## PLCG1 (Phosphoinositide phospholipase C), Chlorocebus sabaeus

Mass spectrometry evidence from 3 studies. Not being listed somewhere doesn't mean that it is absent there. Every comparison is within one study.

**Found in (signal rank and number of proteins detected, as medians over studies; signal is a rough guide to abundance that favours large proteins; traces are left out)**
  Vero E6 cells [rank 2400 of 5100 (2 studies, 2300 to 2400)]
  Vero E6 cells (Chlorocebus sabaeus with Severe acute respiratory syndrome coronavirus 2) [rank 2500 of 5200 (2 studies, 2300 to 2700)]
  COS-7 cells [rank 3400 of 7900 (1 study)]